Title: F22D16.19 protein (F22D16.19), Arabidopsis thaliana

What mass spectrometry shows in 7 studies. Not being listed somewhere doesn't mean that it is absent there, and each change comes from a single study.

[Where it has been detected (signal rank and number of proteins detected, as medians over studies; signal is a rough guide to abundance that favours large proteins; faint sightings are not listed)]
• seed	#290 of 7800 (1 study)
• seedling	#1800 of 3200 (4 studies, 1100 to 2500)
• whole plant	#5500 of 10000 (1 study)

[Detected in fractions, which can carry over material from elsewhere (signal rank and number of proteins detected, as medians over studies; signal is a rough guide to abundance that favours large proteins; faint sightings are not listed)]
• seed, monosomes	#940 of 5900 (1 study)
• seed, polysomes	#1100 of 6400 (1 study)

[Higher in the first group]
• var1-1 mutant vs wild type, under cold stress at 12 °C [whole Arabidopsis thaliana plants]: 1.9-fold (n=3)